**PCYT2, ethanolamine-phosphate cytidylyltransferase, Macaca fascicularis**

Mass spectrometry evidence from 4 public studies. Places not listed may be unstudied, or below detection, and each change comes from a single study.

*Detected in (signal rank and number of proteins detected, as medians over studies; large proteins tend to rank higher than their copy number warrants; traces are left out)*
- liver  rank 390 of 4300 (1 study)
- sperm  rank 490 of 1500 (1 study)
- cerebral cortex  rank 1000 of 5300 (1 study)
- spinal cord  rank 1200 of 5200 (1 study)

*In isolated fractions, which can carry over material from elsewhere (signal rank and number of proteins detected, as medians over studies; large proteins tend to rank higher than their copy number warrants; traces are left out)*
- cerebral cortex, synaptosomes  rank 560 of 7900 (1 study)